Title: LOC100794040 (Peptidase_S9 domain-containing protein) in Glycine max

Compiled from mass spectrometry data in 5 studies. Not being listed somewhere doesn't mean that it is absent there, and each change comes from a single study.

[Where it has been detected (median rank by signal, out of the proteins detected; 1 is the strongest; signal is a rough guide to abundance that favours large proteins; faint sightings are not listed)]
- root  no. 320 of 5500 (1 study)
- leaf (Glycine max with Tetranychus urticae)  no. 230 of 840 (1 study)
- leaf  no. 680 of 1900 (3 studies, 260 to 840)
- radicle  no. 2000 of 3100 (1 study)